**udp2 (uridine phosphorylase), Haloferax volcanii [HVO_2614]**

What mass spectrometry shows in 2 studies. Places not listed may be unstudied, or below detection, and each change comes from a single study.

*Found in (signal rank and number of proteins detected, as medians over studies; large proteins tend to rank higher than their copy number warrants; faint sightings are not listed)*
  cultured cells; rank 1100 of 2200 (1 study)

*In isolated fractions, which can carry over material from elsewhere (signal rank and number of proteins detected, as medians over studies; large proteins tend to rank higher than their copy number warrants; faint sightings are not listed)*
  cultured cells, soluble fraction; rank 220 of 2200 (1 study)
  cultured cells, membranes; rank 390 of 2200 (1 study)